# Grid1 – Glutamate receptor ionotropic, delta-1, Mus musculus

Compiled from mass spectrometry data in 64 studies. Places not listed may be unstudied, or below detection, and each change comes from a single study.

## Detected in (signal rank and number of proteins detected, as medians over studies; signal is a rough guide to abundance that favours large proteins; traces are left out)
cortex  #2500 of 6700 (1 study)
thalamus  #3400 of 8800 (1 study)
prefrontal cortex  #2800 of 5600 (4 studies, 2000 to 3900)
hippocampus  #3200 of 6600 (14 studies, middle half 2800 to 3500)
retina  #3400 of 7700 (1 study)
cortical neurons  #3800 of 8600 (1 study)
brain  #3500 of 6600 (19 studies, middle half 2900 to 3900)
hippocampal neurons  #3700 of 7300 (2 studies, 3500 to 3900)
cerebral cortex  #3700 of 7100 (4 studies, 2500 to 4400)
frontal cortex  #3300 of 5400 (2 studies, 2900 to 3700)
dorsal root ganglion  #4200 of 8800 (2 studies, 3200 to 5100)
dentate gyrus  #3200 of 4700 (1 study)
striatum  #3900 of 7200 (4 studies, 2300 to 4500)
nucleus accumbens  #3500 of 5400 (1 study)
primary neurons  #4500 of 9200 (1 study)
cerebellum  #3900 of 6300 (2 studies, 3100 to 4600)
hypothalamus  #4200 of 7100 (3 studies, 3100 to 4800)
spinal cord  #4600 of 6900 (1 study)
liver  #6300 of 11000 (1 study)
kidney  #6400 of 11000 (1 study)

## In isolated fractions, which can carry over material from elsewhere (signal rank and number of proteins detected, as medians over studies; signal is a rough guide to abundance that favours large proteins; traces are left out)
striatum, synaptic membranes  #570 of 2400 (1 study)
brain, membranes  #1100 of 4300 (2 studies, 930 to 1300)
cerebral cortex, synaptoneurosomes  #1800 of 8600 (1 study)

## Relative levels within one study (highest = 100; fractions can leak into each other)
brain 100, liver 37, kidney 35
dorsal root ganglion 100, dorsal spinal cord 41

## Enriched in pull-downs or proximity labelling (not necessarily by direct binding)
biotin-labeled proteins enriched from mouse cerebellum after in vivo photo-proximity labeling with GRID2 nanobody Nb381-DBF and labeling reagent 2 | light irradiation (100 mA) vs no light | quantified only in light 100 mA (n=2)
biotin-labeled proteins enriched from mouse cerebellum after in vivo photo-proximity labeling with GRID2 nanobody Nb381-DBF and labeling reagent 2 | light irradiation (50 mA) vs 0 mA | quantified only in light 50 mA (n=2)
biotin-labeled proteins enriched from mouse cerebellum after in vivo photo-proximity labeling with GRID2 nanobody Nb381-DBF and labeling reagent 3 (Hyd-PEG4-dBt) | light irradiation (100 mA) vs no light | 8.2x (n=2)
biotin-labeled proteins enriched from mouse cerebellum after in vivo photo-proximity labeling with GRID2 nanobody Nb381-DBF and labeling reagent 3 (Hyd-PEG4-dBt) | light irradiation (50 mA) vs no light | 6.9x (n=2)
biotin-labeled proteins enriched from mouse cerebellum after in vivo photo-proximity labeling with labeling reagent 2 | Nb381-DBF (GRID2-targeted) vs MBF-COOH photosensitizer | quantified only in Nb381-DBF (n=2)
streptavidin pull-downs of biotinylated proteins from mouse cortical neurons | PSD95 turboID vs cytosolic turboID | 4x (n=2)
biotinylated proteins captured from hippocampal CA1 pyramidal neurons of mice | PSD95 intrabody-TurboID vs control TurboID, wild-type mice, 1 month | 3x (n=4)
biotinylated proteins captured from hippocampal CA1 pyramidal neurons of mice | PSD95 intrabody-TurboID vs control TurboID, AppNL-G-F mice, 1 month | 3.3x (n=4)
biotinylated proteins captured from hippocampal CA1 pyramidal neurons of mice | PSD95 intrabody-TurboID vs control TurboID, wild-type mice, 6 months | 3.4x (n=4)
biotinylated proteins captured from hippocampal CA1 pyramidal neurons of mice | PSD95 intrabody-TurboID vs control TurboID, AppNL-G-F mice, 6 months | 2.6x (n=4)
biotinylated proteins captured from hippocampal CA1 pyramidal neurons of mice | PSD95 intrabody-TurboID vs control TurboID | 2.5x (n=4)
streptavidin pull-downs from somatosensory cortex of Tlx3-Cre mice (layer 5 IT neurons) | PSD-targeted TurboID vs cytoplasmic TurboID | 2x (n=3)
streptavidin pull-downs from somatosensory cortex of Sim1-Cre mice (layer 5 PT neurons) | PSD-targeted TurboID vs cytoplasmic TurboID | 2.7x (n=3)

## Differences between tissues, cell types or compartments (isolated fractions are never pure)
Mus musculus | cerebellum vs frontal cortex | 1.8x lower (n=8)
Mus musculus | dorsal spinal cord vs dorsal root ganglia | 2.4x lower (n=6)
Mus musculus | cranial vs spinal motor neurons, both untreated at 0 h | 1.8x lower (n=2)
Mus musculus | kidney vs brain | 3.9x lower (n=2)
Mus musculus | kidney vs brain | 2.9x lower (n=2)
Mus musculus | liver vs brain | 3x lower (n=2)
Mus musculus | liver vs brain | 2.8x lower (n=2)

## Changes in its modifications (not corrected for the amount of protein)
S979 phosphorylation (Q61627): cortex of 4-6 week-old mice | TrkC D240A;D242A knock-in vs wild type | 1.8x lower (n=4)
S979 phosphorylation (Q61627): cultured hippocampal neurons from mouse embryos (DIV21) | high KCl (56 mM, 5 min) vs low KCl (5.6 mM, 5 min) | 1.8x lower (n=4)